Title: TSSK1B – Testis-specific serine/threonine-protein kinase 1, Homo sapiens

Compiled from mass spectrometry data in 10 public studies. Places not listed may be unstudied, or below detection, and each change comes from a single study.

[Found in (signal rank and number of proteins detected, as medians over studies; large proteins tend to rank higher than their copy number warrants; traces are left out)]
  sperm [no. 1200 of 3300 (8 studies, middle half 960 to 1400)]
  chorionic villi [no. 890 of 1500 (1 study)]

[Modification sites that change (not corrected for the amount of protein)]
  T75 and/or Y76 phosphorylation (Q9BXA7): okadaic acid vs untreated [human retinal pigment epithelial cells]: 1.9x lower (n=3)